# TG 51:6

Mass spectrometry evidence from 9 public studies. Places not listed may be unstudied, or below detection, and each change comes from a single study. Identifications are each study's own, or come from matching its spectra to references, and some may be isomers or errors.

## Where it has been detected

- blood plasma (Homo sapiens); 2 studies
- sciatic nerve (Mus musculus); 2 studies
- blood serum (Homo sapiens); 1 study
- retina (Mus musculus); 1 study
- blood plasma (Mus musculus); 1 study
- epididymal adipose tissue (Mus musculus); 1 study
- liver (Mus musculus); 1 study
- skeletal muscle (Mus musculus); 1 study
- blood plasma (Rattus norvegicus); 1 study
- supraspinatus muscle (Rattus norvegicus); 1 study
- blood serum (Rattus norvegicus); 1 study

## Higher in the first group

- 60 days after rotator cuff tear vs before tear [left supraspinatus muscle of rats]: 5.3-fold (n=5)

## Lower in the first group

- aged (112 weeks) vs young (8 weeks) [liver of male C57BL/6J mice]: 2.8-fold (n=5)